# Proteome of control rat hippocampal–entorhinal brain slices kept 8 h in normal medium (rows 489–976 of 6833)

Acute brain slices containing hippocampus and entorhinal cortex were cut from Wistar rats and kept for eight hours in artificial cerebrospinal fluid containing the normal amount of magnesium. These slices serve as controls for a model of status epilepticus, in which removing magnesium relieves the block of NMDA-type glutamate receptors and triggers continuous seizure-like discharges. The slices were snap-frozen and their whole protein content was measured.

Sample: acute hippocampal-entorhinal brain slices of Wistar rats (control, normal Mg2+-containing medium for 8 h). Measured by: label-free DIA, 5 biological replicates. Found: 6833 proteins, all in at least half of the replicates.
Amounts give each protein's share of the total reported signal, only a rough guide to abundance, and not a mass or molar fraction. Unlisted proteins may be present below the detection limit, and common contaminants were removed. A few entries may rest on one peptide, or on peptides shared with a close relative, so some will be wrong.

rank	gene name	amount (%)
489	Ptges3	0.034
490	Cisd1	0.034
491	Dynll2	0.034
492	Auh	0.034
493	A0A0G2KBA1	0.034
494	Ctsd	0.033
495	Q9JMB3	0.033
496	P56571	0.033
497	A0A8I5ZKM4	0.033
498	Rab14	0.033
499	Hnrnpu	0.033
500	Rps7	0.033
501	Phgdh	0.033
502	Snx29	0.033
503	Septin11	0.033
504	Ahcy	0.033
505	Ndufa5	0.033
506	Hnrnpa3	0.033
507	Ndufb5	0.033
508	Hnrnpc	0.033
509	Atp5pf	0.033
510	Rps13	0.033
511	Bsg	0.033
512	Abcb8	0.032
513	Sfxn5	0.032
514	Fabp7	0.032
515	Gnaz	0.032
516	Septin6	0.032
517	Atp2b1	0.032
518	Hras	0.032
519	Cadps2	0.032
520	Cct6a	0.032
521	Ube2d2	0.032
522	Prps1	0.032
523	Rps3	0.032
524	Tpm3	0.032
525	Actr1b	0.032
526	Add2	0.032
527	Uqcrb	0.032
528	Cd59	0.032
529	Gsto1	0.031
530	Acta1	0.031
531	Hapln1	0.031
532	Klc2	0.031
533	Arpc3	0.031
534	Myh10	0.031
535	Syngap1	0.031
536	Cplx1	0.031
537	Diras2	0.031
538	Hsd17b10	0.031
539	Icam5	0.031
540	Cndp2	0.031
541	Dpp10	0.031
542	Ncald	0.031
543	Arpc2	0.031
544	A0A0G2JTW1	0.031
545	Eea1	0.031
546	Acaca	0.031
547	Idh3g	0.031
548	Cox7a2l	0.031
549	Cct2	0.031
550	Macroh2a1	0.03
551	Uba2	0.03
552	Atp1b3	0.03
553	Pgrmc1	0.03
554	Igsf8	0.03
555	Nfasc	0.03
556	Mtch2	0.03
557	Ndufb4	0.03
558	H1-4	0.03
559	Rack1	0.03
560	Arpc5	0.03
561	Qdpr	0.03
562	Cct4	0.03
563	Ctbp1	0.03
564	Ahsa1	0.029
565	Negr1	0.029
566	Hadhb	0.029
567	Vapa	0.029
568	Sfxn1	0.029
569	Pabpc1	0.029
570	Rpl22	0.029
571	Mapre3	0.029
572	Fxyd1	0.029
573	Pcbp1	0.029
574	Pafah1b1	0.029
575	Mapk8	0.029
576	Dnajc5	0.029
577	Slc2a1	0.029
578	Rala	0.029
579	Ptms	0.029
580	Cap1	0.029
581	Idh1	0.029
582	Fabp3	0.029
583	Srsf1	0.029
584	Rps2	0.028
585	Dctn2	0.028
586	Efhd2	0.028
587	Cct7	0.028
588	Sv2b	0.028
589	Mt-co1	0.028
590	A0A8I6A1A8	0.028
591	Srcin1	0.028
592	Gsta3	0.028
593	Diaph1	0.028
594	Epb41l1	0.028
595	A0A8I6AD02	0.028
596	Mt-nd3	0.028
597	Atp6v1d	0.028
598	Cadm3	0.028
599	Lasp1	0.027
600	Rps10	0.027
601	Fh	0.027
602	Cotl1	0.027
603	Dhx9	0.027
604	A0A8I5ZKJ3	0.027
605	Dync1h1	0.027
606	Rpl14	0.027
607	Dclk1	0.027
608	Copb1	0.027
609	Pak1	0.027
610	Prxl2a	0.027
611	Phyhip	0.027
612	Ndufa11	0.027
613	Sccpdh	0.027
614	Pc	0.027
615	Psmb1	0.027
616	Tnc	0.027
617	AABR07048397.1	0.026
618	Gart	0.026
619	Samm50	0.026
620	Pitrm1	0.026
621	Hgs	0.026
622	Apoo	0.026
623	Wdr7	0.026
624	A0A8I5ZKV9	0.026
625	Rpl13	0.026
626	Dpysl4	0.026
627	Pdia6	0.026
628	Oat	0.026
629	Mapk3	0.026
630	Myo5a	0.026
631	Septin8	0.026
632	Ptma	0.026
633	Rogdi	0.026
634	Rpl27	0.025
635	Pcmt1	0.025
636	Rufy3	0.025
637	Kpnb1	0.025
638	Ptpa	0.025
639	Txn	0.025
640	Rps4x	0.025
641	Pcyox1	0.025
642	Psmc3	0.025
643	Mt-nd5	0.025
644	Esd	0.025
645	Rplp2	0.025
646	Actr3b	0.025
647	Rplp0	0.025
648	Gstm7	0.025
649	Hnrnph2	0.025
650	Ak1	0.024
651	Ube2l3	0.024
652	Palmd	0.024
653	Rps15a	0.024
654	Dctn1	0.024
655	Sh3bgrl3	0.024
656	Asrgl1	0.024
657	Rpl4	0.024
658	Tst	0.024
659	Gdap1	0.024
660	Fasn	0.024
661	Map2k1	0.024
662	Marcksl1	0.024
663	Dlg4	0.024
664	Taldo1	0.024
665	Nipsnap2	0.024
666	Ppp1cc	0.024
667	Cacna1b	0.024
668	Gprin1	0.024
669	Cct5	0.024
670	Txnl1	0.024
671	Tuba8	0.024
672	Septin2	0.024
673	Dlg2	0.024
674	Calb2	0.024
675	A0A8I6A2P1	0.024
676	A0A8I6AHQ8	0.024
677	Ivd	0.024
678	Ppa1	0.023
679	Slc30a3	0.023
680	Gpd1	0.023
681	Hnrnpa1	0.023
682	A0A0F7R5I4	0.023
683	Dlg1	0.023
684	Cmpk1	0.023
685	Gphn	0.023
686	Chl1	0.023
687	Nars1	0.023
688	Atp6ap1	0.023
689	Spg7	0.023
690	Cadm4	0.023
691	Plcd3	0.023
692	Rpl27a	0.023
693	Ube2o	0.023
694	Scrn1	0.023
695	Lin7a	0.023
696	Acyp2	0.023
697	Cttn	0.023
698	Actn2	0.023
699	Rps8	0.023
700	Aqp4	0.022
701	Psma7	0.022
702	Nckap1	0.022
703	Skp1	0.022
704	Slc6a17	0.022
705	Myl12b	0.022
706	Tmsb10	0.022
707	Sri	0.022
708	Ppp1r7	0.022
709	Micos13	0.022
710	Ndufb7	0.022
711	Etfb	0.022
712	Galc	0.022
713	Pnp	0.022
714	Rida	0.022
715	Rpl7	0.022
716	Pmpcb	0.022
717	Timm9	0.022
718	Rph3a	0.022
719	Camk2g	0.022
720	Gria2	0.022
721	Eml3	0.022
722	Eef1d	0.022
723	Plpp3	0.022
724	Aldh9a1	0.022
725	Elob	0.022
726	Rabl3	0.022
727	Nav1	0.022
728	Ppid	0.022
729	Hk2	0.022
730	L1cam	0.022
731	Ola1	0.022
732	Epb41l2	0.022
733	Ppp1ca	0.022
734	Rps20	0.021
735	Cacna2d1	0.021
736	Oxr1	0.021
737	Rpl31	0.021
738	Ehd3	0.021
739	Alb	0.021
740	Prkcb	0.021
741	Dmxl2	0.021
742	Pkn1	0.021
743	Slc32a1	0.021
744	Gcn1	0.021
745	Arf5	0.021
746	D3ZFY8	0.021
747	A0A0G2K689	0.021
748	Dnaja2	0.021
749	Reep5	0.021
750	Ncam2	0.021
751	H1-5	0.021
752	Myl6	0.021
753	Hnrnpdl	0.021
754	Gabra2	0.021
755	Rap1gds1	0.021
756	Rbmx	0.021
757	Gstm5	0.021
758	Hadha	0.021
759	Atp5if1	0.021
760	Ago1	0.021
761	Kif2a	0.021
762	H4f3	0.021
763	AABR07051831.1	0.021
764	Ube2m	0.021
765	Acly	0.021
766	Gtf3c4	0.021
767	Eif5a	0.021
768	Plcb1	0.02
769	Phyhipl	0.02
770	Hprt1	0.02
771	A0A8I6GM53	0.02
772	Nt5dc3	0.02
773	Scn2a	0.02
774	Rpl8	0.02
775	Mt-nd2	0.02
776	Pde2a	0.02
777	Rpl5	0.02
778	Nefh	0.02
779	Rab18	0.02
780	Idh2	0.02
781	Plec	0.02
782	Atl1	0.02
783	Mki67	0.02
784	Gnb4	0.02
785	Purb	0.02
786	Lancl2	0.02
787	Rnpep	0.02
788	Adam23	0.02
789	Ttyh1	0.02
790	Dpp6	0.02
791	Nckipsd	0.02
792	Adam22	0.02
793	Csnk2a1	0.02
794	Dync1li1	0.02
795	Rps11	0.02
796	Atp2a3	0.02
797	Sh3glb2	0.02
798	Prkar2a	0.02
799	Slc6a1	0.02
800	Ranbp1	0.02
801	Shank1	0.02
802	Tpt1	0.02
803	Ndufa8	0.02
804	Gpt2	0.019
805	Wasf1	0.019
806	LOC134480898	0.019
807	Tardbp	0.019
808	Stmn2	0.019
809	Ndufa12	0.019
810	Eif4h	0.019
811	Psma1	0.019
812	Enpp6	0.019
813	Arl8a	0.019
814	Ndrg3	0.019
815	Bcat1	0.019
816	Echs1	0.019
817	Cfl2	0.019
818	Hnrnpm	0.019
819	Psma8	0.019
820	Gpd2	0.019
821	Rps3a	0.019
822	Tom1l2	0.019
823	Camk2d	0.019
824	Prkcsh	0.019
825	Mapre1	0.019
826	Rpl26	0.019
827	Anxa6	0.019
828	Lap3	0.019
829	Impact	0.019
830	Slc8a1	0.019
831	Rnf141	0.019
832	Opa1	0.019
833	Dnm2	0.019
834	Napa	0.019
835	Q7M079	0.019
836	Anp32a	0.019
837	Itpa	0.019
838	Ap1b1	0.019
839	Atp6v1f	0.019
840	A0A8I5ZXX6	0.019
841	Cox7a2	0.019
842	Kctd12	0.019
843	F7EM91	0.018
844	Ntm	0.018
845	Rpl11	0.018
846	Cops3	0.018
847	Aldh6a1	0.018
848	Me3	0.018
849	Pld3	0.018
850	Atp6v0c	0.018
851	C1qbp	0.018
852	Rasal1	0.018
853	Blmh	0.018
854	Mthfd1l	0.018
855	Csrp1	0.018
856	Ppp2r2a	0.018
857	Pdxk	0.018
858	Ndufa7	0.018
859	Map4	0.018
860	Bsn	0.018
861	Abi1	0.018
862	Golga7b	0.018
863	Pdhx	0.018
864	Sgip1	0.018
865	Psma6	0.018
866	Sorbs2	0.018
867	Gpd1l	0.018
868	Acsf2	0.018
869	H1-0	0.018
870	Myadm	0.018
871	A0A8I6G502	0.018
872	Ank3	0.018
873	Homer1	0.018
874	Fis1	0.018
875	Pvalb	0.018
876	Ddx39a	0.018
877	Dclk2	0.018
878	Anxa3	0.018
879	Kif5b	0.017
880	Rpl15	0.017
881	Praf2	0.017
882	B0BN65	0.017
883	Hacd3	0.017
884	Hnrnpr	0.017
885	Sec14l2	0.017
886	Cdh2	0.017
887	Pkml1	0.017
888	Acot9	0.017
889	Fkbp2	0.017
890	Rpl7a	0.017
891	Septin9	0.017
892	Rpl36l3	0.017
893	Cep250	0.017
894	Tmod2	0.017
895	Cox7c	0.017
896	Kcnab2	0.017
897	Asap2	0.017
898	Acsl6	0.017
899	Ppib	0.017
900	Ndufs4	0.017
901	D4A5G8	0.017
902	Cadm1	0.017
903	Rpl17	0.017
904	Vat1	0.017
905	Pitpna	0.017
906	Cntnap1	0.017
907	Sfpq	0.017
908	Tmed9	0.017
909	Get3	0.017
910	Eef1b2	0.017
911	Arl3	0.017
912	Mpp2	0.017
913	Syn3	0.017
914	Kcna1	0.017
915	Ppm1a	0.017
916	Grin1	0.017
917	Rab1b	0.017
918	Fahd2a	0.017
919	Rpl13a	0.017
920	Uggt1	0.017
921	Ncl	0.017
922	A0A8I6GKR8	0.017
923	Ddx3x	0.017
924	Mt-nd1	0.017
925	Nedd8	0.017
926	Cox7b	0.017
927	Dpy19l2	0.017
928	A0A8J8YMT9	0.017
929	Rpl19	0.017
930	Fzd6	0.016
931	Isoc1	0.016
932	Cd47	0.016
933	Gpr158	0.016
934	Atxn2l	0.016
935	Sh3rf1	0.016
936	Aars1	0.016
937	Psma2	0.016
938	Cpd	0.016
939	PKC	0.016
940	A0A8I6ATN0	0.016
941	Rpl30	0.016
942	Adsl	0.016
943	Ctnnb1	0.016
944	Ndufs6	0.016
945	Letm1	0.016
946	Atic	0.016
947	Cd9	0.016
948	Ddb1	0.016
949	Me1	0.016
950	Tubb1	0.016
951	Macf1	0.016
952	Syne1	0.016
953	Grb2	0.016
954	Aak1	0.016
955	Q3ZAU6	0.016
956	Cyth3	0.016
957	Acsbg1	0.016
958	Rps19	0.016
959	Pde9a	0.016
960	Slc2a3	0.016
961	Mt-atp8	0.016
962	Psma4	0.016
963	Epdr1	0.016
964	Mink1	0.016
965	Bcas1	0.016
966	Aldh7a1	0.016
967	Ppm1e	0.016
968	Synpo	0.016
969	Diras1	0.016
970	Rps24	0.016
971	Rab3c	0.016
972	Acat2	0.016
973	Vcan	0.016
974	Rab6b	0.016
975	Cops4	0.016
976	Ube2d3	0.016